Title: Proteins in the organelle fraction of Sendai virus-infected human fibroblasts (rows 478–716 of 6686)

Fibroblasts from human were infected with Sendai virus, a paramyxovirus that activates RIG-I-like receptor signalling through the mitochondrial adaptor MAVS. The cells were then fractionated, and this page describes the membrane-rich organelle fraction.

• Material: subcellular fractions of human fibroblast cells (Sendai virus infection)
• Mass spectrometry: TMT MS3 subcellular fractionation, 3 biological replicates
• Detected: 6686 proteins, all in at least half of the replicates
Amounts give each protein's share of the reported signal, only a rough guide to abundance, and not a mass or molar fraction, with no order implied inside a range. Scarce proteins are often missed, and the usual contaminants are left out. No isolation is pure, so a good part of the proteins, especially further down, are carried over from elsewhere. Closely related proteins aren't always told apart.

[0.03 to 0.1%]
• ATP-binding cassette sub-family F member 1 (ABCF1): usual location: cytoplasm and nucleus
• Complex I assembly factor ACAD9, mitochondrial (ACAD9): usual location: mitochondrion
• Acetyl-CoA acetyltransferase, mitochondrial (ACAT1): usual location: mitochondrion
• Disintegrin and metalloproteinase domain-containing protein 9 (ADAM9): usual location: cell membrane and secreted
• Mitochondrial inner membrane m-AAA protease component AFG3L2 (AFG3L2): usual location: mitochondrion
• Alkyldihydroxyacetonephosphate synthase, peroxisomal (AGPS): usual location: peroxisome
• Ankyrin repeat and KH domain-containing protein 1 (ANKHD1): usual location: cytoplasm
• Ankyrin repeat and LEM domain-containing protein 2 (ANKLE2): usual location: endoplasmic reticulum
• Anillin (ANLN): usual location: nucleus and cytoplasm
• Anoctamin-10 (ANO10): usual location: cell membrane
• AP-2 complex subunit alpha-2 (AP2A2): usual location: cell membrane and membrane
• Adipocyte plasma membrane-associated protein (APMAP): usual location: membrane
• Coatomer subunit delta (ARCN1): usual location: cytoplasm and Golgi
• Rho GTPase-activating protein 35 (ARHGAP35): usual location: cytoplasm and cytoskeleton
• ADP-ribosylation factor-like protein 8B (ARL8B): usual location: late endosome membrane and lysosome
• Actin-related protein 2/3 complex subunit 2 (ARPC2): usual location: cytoplasm and cytoskeleton
• Endoplasmic reticulum transmembrane helix translocase (ATP13A1): usual location: endoplasmic reticulum
• Sodium/potassium-transporting ATPase subunit beta-3 (ATP1B3): usual location: apical cell membrane and basolateral cell membrane
• Calcium-transporting ATPase type 2C member 1 (ATP2C1): usual location: Golgi
• ATP synthase F(1) complex subunit gamma, mitochondrial (ATP5F1C): usual location: mitochondrion
• ATP synthase peripheral stalk subunit d, mitochondrial (ATP5PD): usual location: mitochondrion
• Ataxin-2 (ATXN2): usual location: cytoplasm
• BAR/IMD domain-containing adapter protein 2 (BAIAP2): usual location: cytoplasm and membrane
• Barrier-to-autointegration factor (BANF1): usual location: nucleus and chromosome
• Calcyclin-binding protein (CACYBP): usual location: nucleus and cytoplasm
• Multifunctional protein CAD (CAD): usual location: cytoplasm and nucleus
• Calcium/calmodulin-dependent protein kinase type II subunit delta (CAMK2D): usual location: cell membrane and sarcolemma
• Cullin-associated NEDD8-dissociated protein 1 (CAND1): usual location: cytoplasm and nucleus
• Adenylyl cyclase-associated protein 1 (CAP1): usual location: cell membrane
• Calpain-2 catalytic subunit (CAPN2): usual location: cytoplasm and cell membrane
• PAT complex subunit CCDC47 (CCDC47): usual location: endoplasmic reticulum and rough endoplasmic reticulum membrane
• Coiled-coil domain-containing protein 80 (CCDC80): usual location: secreted and extracellular space
• Serine/threonine-protein kinase MRCK beta (CDC42BPB): usual location: cytoplasm and cell membrane
• Cadherin-2 (CDH2): usual location: cell membrane and sarcolemma
• CDK5 regulatory subunit-associated protein 3 (CDK5RAP3): usual location: endoplasmic reticulum and cytoplasm
• Centrosomal protein of 170 kDa (CEP170): usual location: cytoplasm and cytoskeleton
• CLIP-associating protein 2 (CLASP2): usual location: cytoplasm and cytoskeleton
• Chloride intracellular channel protein 4 (CLIC4): usual location: cytoplasm and cytoskeleton
• CAP-Gly domain-containing linker protein 1 (CLIP1): usual location: cytoplasm and cytoskeleton
• Calponin-2 (CNN2)
• 2',3'-cyclic-nucleotide 3'-phosphodiesterase (CNP): usual location: membrane and melanosome
• Collagen alpha-1(V) chain (COL5A1): usual location: secreted and extracellular space
• Collagen alpha-2(V) chain (COL5A2): usual location: secreted and extracellular space
• Catechol O-methyltransferase (COMT): usual location: cytoplasm and cell membrane
• Carboxypeptidase D (CPD): usual location: cell membrane
• Cysteine-rich motor neuron 1 protein (CRIM1): usual location: secreted and cell membrane
• Cartilage-associated protein (CRTAP): usual location: secreted and extracellular space
• Citrate synthase, mitochondrial (CS): usual location: mitochondrion
• Lysosomal protective protein (CTSA): usual location: lysosome
• Aspartate--tRNA ligase, cytoplasmic (DARS1): usual location: cytoplasm and cytosol
• Discoidin domain-containing receptor 2 (DDR2): usual location: cell membrane
• ATP-dependent RNA helicase A (DHX9): usual location: nucleus and nucleoplasm
• Dihydrolipoyl dehydrogenase, mitochondrial (DLD): usual location: mitochondrion and nucleus
• Disks large homolog 5 (DLG5): usual location: cell junction and cell membrane
• Dihydrolipoyllysine-residue succinyltransferase component of 2-oxoglutarate dehydrogenase complex, mitochondrial (DLST): usual location: mitochondrion and nucleus
• DnaJ homolog subfamily C member 3 (DNAJC3): usual location: endoplasmic reticulum
• Dihydropyrimidinase-related protein 3 (DPYSL3): usual location: cytoplasm and cell projection
• Developmentally-regulated GTP-binding protein 1 (DRG1): usual location: nucleus and cytoplasm
• E3 ubiquitin-protein ligase DTX3L (DTX3L): usual location: cytoplasm and nucleus
• Enoyl-CoA hydratase, mitochondrial (ECHS1): usual location: mitochondrion
• EH domain-containing protein 4 (EHD4): usual location: early endosome membrane and recycling endosome membrane
• eIF-2-alpha kinase GCN2 (EIF2AK4): usual location: cytoplasm
• Eukaryotic translation initiation factor 3 subunit F (EIF3F): usual location: cytoplasm
• Eukaryotic translation initiation factor 3 subunit G (EIF3G): usual location: cytoplasm and nucleus
• Eukaryotic translation initiation factor 5 (EIF5): usual location: cytoplasm
• Eukaryotic translation initiation factor 5A-1 (EIF5A): usual location: cytoplasm and nucleus
• Engulfment and cell motility protein 2 (ELMO2): usual location: cytoplasm and cytosol
• EMILIN-1 (EMILIN1): usual location: secreted and extracellular space
• Protein enabled homolog (ENAH): usual location: cytoplasm and cytoskeleton
• Ectonucleotide pyrophosphatase/phosphodiesterase family member 1 (ENPP1): usual location: cell membrane and basolateral cell membrane
• Epidermal growth factor receptor substrate 15-like 1 (EPS15L1): usual location: cell membrane and nucleus
• Endoplasmic reticulum aminopeptidase 1 (ERAP1): usual location: endoplasmic reticulum
• Erlin-1 (ERLIN1): usual location: endoplasmic reticulum
• Endoplasmic reticulum resident protein 44 (ERP44): usual location: endoplasmic reticulum
• Exocyst complex component 2 (EXOC2): usual location: midbody and midbody ring
• Exocyst complex component 4 (EXOC4): usual location: midbody and midbody ring
• Prolyl endopeptidase FAP (FAP): usual location: cell surface and cell membrane
• Phenylalanine--tRNA ligase alpha subunit (FARSA): usual location: cytoplasm
• Peptidyl-prolyl cis-trans isomerase FKBP9 (FKBP9): usual location: endoplasmic reticulum
• Protein flightless-1 homolog (FLII): usual location: nucleus and cytoplasm
• Flotillin-1 (FLOT1): usual location: cell membrane and endosome
• Flotillin-2 (FLOT2): usual location: cell membrane and membrane
• Vascular endothelial growth factor receptor 1 (FLT1): usual location: cell membrane and endosome
• Far upstream element-binding protein 3 (FUBP3): usual location: nucleus
• RNA-binding protein FXR2 (FXR2): usual location: cytoplasm and cytoplasmic ribonucleoprotein granule
• FYVE and coiled-coil domain-containing protein 1 (FYCO1): usual location: cytoplasmic vesicle and autophagosome
• Lysosomal acid glucosylceramidase (GBA1): usual location: lysosome
• GRIP and coiled-coil domain-containing protein 2 (GCC2): usual location: cytoplasm and Golgi
• Gem-associated protein 5 (GEMIN5): usual location: nucleus and nucleoplasm
• Guanine nucleotide-binding protein G(i) subunit alpha-2 (GNAI2): usual location: cytoplasm and cytoskeleton
• Guanine nucleotide-binding protein G(s) subunit alpha isoforms XLas (GNAS): usual location: cell membrane and apical cell membrane
• Golgin subfamily A member 3 (GOLGA3): usual location: cytoplasm and Golgi
• Golgi integral membrane protein 4 (GOLIM4): usual location: Golgi and endosome membrane
• GrpE protein homolog 1, mitochondrial (GRPEL1): usual location: mitochondrion
• Gelsolin (GSN): usual location: cytoplasm and cytoskeleton
• Eukaryotic peptide chain release factor GTP-binding subunit ERF3A (GSPT1)
• Glutathione S-transferase kappa 1 (GSTK1): usual location: peroxisome
• Histidine--tRNA ligase, cytoplasmic (HARS1): usual location: cytoplasm
• 3'-5' exoribonuclease HELZ2 (HELZ2): usual location: cytoplasm
• Hepatocyte growth factor-regulated tyrosine kinase substrate (HGS): usual location: cytoplasm and early endosome membrane
• Hyaluronan mediated motility receptor (HMMR): usual location: cell surface and cytoplasm
• Heterogeneous nuclear ribonucleoproteins A2/B1 (HNRNPA2B1): usual location: nucleus and nucleoplasm
• Heterogeneous nuclear ribonucleoprotein R (HNRNPR): usual location: nucleus and microsome
• Hydroxysteroid dehydrogenase-like protein 2 (HSDL2): usual location: peroxisome and mitochondrion
• Heat shock 70 kDa protein 1B (HSPA1B): usual location: cytoplasm and cytoskeleton
• 10 kDa heat shock protein, mitochondrial (HSPE1): usual location: mitochondrion
• E3 ubiquitin-protein ligase HUWE1 (HUWE1): usual location: cytoplasm and nucleus
• Isoleucine--tRNA ligase, cytoplasmic (IARS1): usual location: cytoplasm and cytosol
• Isoleucine--tRNA ligase, mitochondrial (IARS2): usual location: mitochondrion
• Interferon-induced helicase C domain-containing protein 1 (IFIH1): usual location: cytoplasm and nucleus
• Ras GTPase-activating-like protein IQGAP3 (IQGAP3)
• Integrin alpha-3 (ITGA3): usual location: cell membrane and cell projection
• Integrin alpha-5 (ITGA5): usual location: cell membrane and cell junction
• Inositol 1,4,5-trisphosphate-gated calcium channel ITPR3 (ITPR3): usual location: endoplasmic reticulum and cytoplasmic vesicle
• Sickle tail protein homolog (KIAA1217): usual location: cytoplasm and cytoskeleton
• Kinesin-like protein KIF11 (KIF11): usual location: cytoplasm and cytoskeleton
• Importin subunit beta-1 (KPNB1): usual location: cytoplasm and nucleus
• Neural cell adhesion molecule L1 (L1CAM): usual location: cell membrane and cell projection
• L-lactate dehydrogenase A chain (LDHA): usual location: cytoplasm
• Mitochondrial proton/calcium exchanger protein (LETM1): usual location: mitochondrion
• LIM and senescent cell antigen-like-containing domain protein 1 (LIMS1): usual location: cell junction and focal adhesion
• Leucyl-cystinyl aminopeptidase (LNPEP): usual location: cell membrane and secreted
• E3 ubiquitin-protein ligase listerin (LTN1): usual location: cytoplasm and cytosol
• Alpha-mannosidase 2 (MAN2A1): usual location: Golgi
• MAP7 domain-containing protein 1 (MAP7D1): usual location: cytoplasm and cytoskeleton
• Hepatocyte growth factor receptor (MET): usual location: membrane and secreted
• Methionine aminopeptidase 2 (METAP2): usual location: cytoplasm
• Malectin (MLEC): usual location: endoplasmic reticulum
• Matrix metalloproteinase-14 (MMP14): usual location: cell membrane and melanosome
• Microtubule cross-linking factor 1 (MTCL1): usual location: lateral cell membrane and apical cell membrane
• Microtubule cross-linking factor 2 (MTCL2): usual location: cytoplasm and cytoskeleton
• Protein LYRIC (MTDH): usual location: endoplasmic reticulum and nucleus
• Bifunctional methylenetetrahydrofolate dehydrogenase/cyclohydrolase, mitochondrial (MTHFD2): usual location: mitochondrion
• Matrix-remodeling-associated protein 5 (MXRA5): usual location: secreted
• Myosin-11 (MYH11): usual location: melanosome
• Unconventional myosin-XVIIIa (MYO18A): usual location: Golgi and cytoplasm
• Unconventional myosin-IXb (MYO9B): usual location: cytoplasm and cell cortex
• N-alpha-acetyltransferase 15, NatA auxiliary subunit (NAA15): usual location: cytoplasm and nucleus
• N-alpha-acetyltransferase 25, NatB auxiliary subunit (NAA25): usual location: cytoplasm
• Nascent polypeptide-associated complex subunit alpha, muscle-specific form (NACA): usual location: cytoplasm and nucleus
• Neuron navigator 1 (NAV1): usual location: cytoplasm and cytoskeleton
• Condensin complex subunit 1 (NCAPD2): usual location: nucleus and cytoplasm
• Neurofibromin (NF1): usual location: nucleus and nucleolus
• Protein Niban 2 (NIBAN2): usual location: cytoplasm and cytosol
• Glycylpeptide N-tetradecanoyltransferase 1 (NMT1): usual location: cytoplasm and cytosol
• Non-POU domain-containing octamer-binding protein (NONO): usual location: nucleus and nucleolus
• Nucleophosmin (NPM1): usual location: nucleus and nucleolus
• Neuropilin-1 (NRP1): usual location: secreted and mitochondrion
• Nuclear mitotic apparatus protein 1 (NUMA1): usual location: nucleus and nucleoplasm
• 2'-5'-oligoadenylate synthase 3 (OAS3): usual location: cytoplasm and nucleus
• 2'-5'-oligoadenylate synthase-like protein (OASL): usual location: nucleus and nucleolus
• Ornithine aminotransferase, mitochondrial (OAT): usual location: mitochondrion
• Oxysterol-binding protein-related protein 3 (OSBPL3): usual location: endoplasmic reticulum and cytoplasm
• Oxysterol-binding protein-related protein 8 (OSBPL8): usual location: endoplasmic reticulum and nucleus
• Prolyl 3-hydroxylase 3 (P3H3): usual location: endoplasmic reticulum
• Poly(rC)-binding protein 2 (PCBP2): usual location: nucleus and cytoplasm
• Phosphoenolpyruvate carboxykinase [GTP], mitochondrial (PCK2): usual location: mitochondrion
• Platelet-derived growth factor receptor beta (PDGFRB): usual location: cell membrane and cytoplasmic vesicle
• D-3-phosphoglycerate dehydrogenase (PHGDH)
• Pleckstrin homology-like domain family B member 1 (PHLDB1)
• Phosphatidylinositol-binding clathrin assembly protein (PICALM): usual location: cell membrane and membrane
• Serine/threonine-protein kinase N2 (PKN2): usual location: cytoplasm and nucleus
• Putative phospholipase B-like 2 (PLBD2): usual location: lysosome
• 1-phosphatidylinositol 4,5-bisphosphate phosphodiesterase beta-3 (PLCB3): usual location: cytoplasm and membrane
• Perilipin-3 (PLIN3): usual location: lipid droplet and endosome membrane
• Multifunctional procollagen lysine hydroxylase and glycosyltransferase LH3 (PLOD3): usual location: rough endoplasmic reticulum and endoplasmic reticulum
• Plexin-A1 (PLXNA1): usual location: cell membrane
• POTE ankyrin domain family member I (POTEI)
• Serine/threonine-protein phosphatase 2A 65 kDa regulatory subunit A alpha isoform (PPP2R1A): usual location: cytoplasm and nucleus
• Thioredoxin-dependent peroxide reductase, mitochondrial (PRDX3): usual location: mitochondrion and cytoplasm
• Protein PRRC2A (PRRC2A): usual location: cytoplasm and nucleus
• 26S proteasome regulatory subunit 6A (PSMC3): usual location: cytoplasm and nucleus
• 26S proteasome non-ATPase regulatory subunit 1 (PSMD1)
• Prostaglandin G/H synthase 1 (PTGS1): usual location: microsome membrane and endoplasmic reticulum
• Tyrosine-protein phosphatase non-receptor type 1 (PTPN1): usual location: endoplasmic reticulum
• Tyrosine-protein phosphatase non-receptor type 13 (PTPN13): usual location: cytoplasm and cytoskeleton
• Glutamine--tRNA ligase (QARS1): usual location: cytoplasm and cytosol
• Ras-related protein Rab-14 (RAB14): usual location: recycling endosome and early endosome membrane
• Ras-related protein Rab-1B (RAB1B): usual location: cytoplasm and membrane
• Ras-related protein Rab-5C (RAB5C): usual location: cell membrane and early endosome membrane
• Ras-related protein Rab-6A (RAB6A): usual location: Golgi and cytoplasmic vesicle
• Ras-related protein Ral-B (RALB): usual location: cell membrane and midbody
• Ran GTPase-activating protein 1 (RANGAP1): usual location: cytoplasm and nucleus
• Raftlin (RFTN1): usual location: cell membrane and cytoplasm
• Large ribosomal subunit protein eL18 (RPL18): usual location: cytoplasm and cytosol
• Large ribosomal subunit protein eL22 (RPL22): usual location: cytoplasm
• Ribosomal protein uL24-like (RPL26L1)
• Large ribosomal subunit protein eL28 (RPL28): usual location: cytoplasm
• Large ribosomal subunit protein P2 (RPLP2)
• Small ribosomal subunit protein uS11 (RPS14): usual location: cytoplasm and nucleus
• Small ribosomal subunit protein eS28 (RPS28): usual location: cytoplasm and cytosol
• Small ribosomal subunit protein uS7 (RPS5): usual location: cytoplasm and nucleus
• Ras suppressor protein 1 (RSU1)
• Sterile alpha motif domain-containing protein 9 (SAMD9): usual location: cytoplasm
• Sorting and assembly machinery component 50 homolog (SAMM50): usual location: mitochondrion and cytoplasm
• Serine--tRNA ligase, cytoplasmic (SARS1): usual location: cytoplasm and nucleus
• SEC23-interacting protein (SEC23IP): usual location: cytoplasmic vesicle and copii-coated vesicle membrane
• Glia-derived nexin (SERPINE2): usual location: secreted and extracellular space
• SH3 domain-binding protein 4 (SH3BP4): usual location: membrane and clathrin-coated pit
• ADP/ATP translocase 2 (SLC25A5): usual location: mitochondrion and membrane
• Amino acid transporter heavy chain SLC3A2 (SLC3A2): usual location: apical cell membrane and cell membrane
• STE20-like serine/threonine-protein kinase (SLK): usual location: cytoplasm
• Structural maintenance of chromosomes protein 1A (SMC1A): usual location: nucleus and chromosome
• Serine/threonine-protein kinase SMG1 (SMG1): usual location: nucleus and cytoplasm
• U5 small nuclear ribonucleoprotein 200 kDa helicase (SNRNP200): usual location: nucleus
• Signal recognition particle subunit SRP68 (SRP68): usual location: cytoplasm and nucleus
• Stress-induced-phosphoprotein 1 (STIP1): usual location: cytoplasm and nucleus
• Syntaxin-binding protein 3 (STXBP3): usual location: cytoplasm and cytosol
• Nesprin-2 (SYNE2): usual location: nucleus and sarcoplasmic reticulum membrane
• Serine/threonine-protein kinase TAO3 (TAOK3): usual location: cytoplasm and cell membrane
• Mitochondrial import inner membrane translocase subunit TIM44 (TIMM44): usual location: mitochondrion
• Transmembrane emp24 domain-containing protein 9 (TMED9): usual location: endoplasmic reticulum and Golgi
• Transmembrane protein 214 (TMEM214): usual location: endoplasmic reticulum
• Transmembrane protein 43 (TMEM43): usual location: endoplasmic reticulum and nucleus
• Protein O-mannosyl-transferase TMTC3 (TMTC3): usual location: membrane and endoplasmic reticulum
• Protein disulfide-isomerase TMX3 (TMX3): usual location: endoplasmic reticulum
• Transportin-1 (TNPO1): usual location: cytoplasm and nucleus
• Translationally-controlled tumor protein (TPT1): usual location: cytoplasm
• Heat shock protein 75 kDa, mitochondrial (TRAP1): usual location: mitochondrion
• E3 ubiquitin/ISG15 ligase TRIM25 (TRIM25): usual location: cytoplasm and stress granule
• TRIO and F-actin-binding protein (TRIOBP): usual location: nucleus and cytoplasm
• Cytochrome b-c1 complex subunit 1, mitochondrial (UQCRC1): usual location: mitochondrion
• Cytochrome b-c1 complex subunit 2, mitochondrial (UQCRC2): usual location: mitochondrion
• General vesicular transport factor p115 (USO1): usual location: cytoplasm and cytosol
• Ubiquitin carboxyl-terminal hydrolase 9X (USP9X): usual location: cytoplasm and cytosol
• Valine--tRNA ligase (VARS1)
• Synaptic vesicle membrane protein VAT-1 homolog (VAT1): usual location: cytoplasm and mitochondrion
• Vacuolar protein sorting-associated protein 35 (VPS35): usual location: cytoplasm and membrane
• VPS35 endosomal protein-sorting factor-like (VPS35L): usual location: membrane and endosome
• Vacuolar protein sorting-associated protein 41 homolog (VPS41): usual location: endosome membrane and late endosome membrane
• Vacuolar protein sorting-associated protein 53 homolog (VPS53): usual location: Golgi and endosome membrane
• WD repeat-containing protein 11 (WDR11): usual location: cytoplasm and cytoskeleton
• Protein Wnt-5a (WNT5A): usual location: secreted and extracellular space
• Tyrosine--tRNA ligase, cytoplasmic (YARS1): usual location: cytoplasm and nucleus
• Zinc finger CCCH domain-containing protein 15 (ZC3H15): usual location: cytoplasm and nucleus
• Zinc finger CCCH domain-containing protein 7A (ZC3H7A): usual location: nucleus
• CAAX prenyl protease 1 homolog (ZMPSTE24): usual location: endoplasmic reticulum and nucleus
• NFX1-type zinc finger-containing protein 1 (ZNFX1): usual location: mitochondrion and cytoplasm
• Centromere/kinetochore protein zw10 homolog (ZW10): usual location: cytoplasm and endoplasmic reticulum